## Rmet_4006 – Uncharacterized protein in Cupriavidus metallidurans

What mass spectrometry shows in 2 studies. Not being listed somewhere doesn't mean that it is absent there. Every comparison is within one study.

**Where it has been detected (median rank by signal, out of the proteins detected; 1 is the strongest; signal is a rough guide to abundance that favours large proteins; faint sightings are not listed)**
• cultured cells: rank 1100 of 1900 (2 studies, 960 to 1300)

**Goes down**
• copper (5 days) vs untreated — Cupriavidus metallidurans CH34 cells in mineral water — 9.1x (n=3)
• copper ions (2 days) vs untreated — Cupriavidus metallidurans CH34 cells in mineral water — 8.1x (n=3)
• copper ions (3 days) vs untreated — Cupriavidus metallidurans CH34 cells in mineral water — 7x (n=3)
• copper ions (4 days) vs untreated — Cupriavidus metallidurans CH34 cells in mineral water — 4.7x (n=3)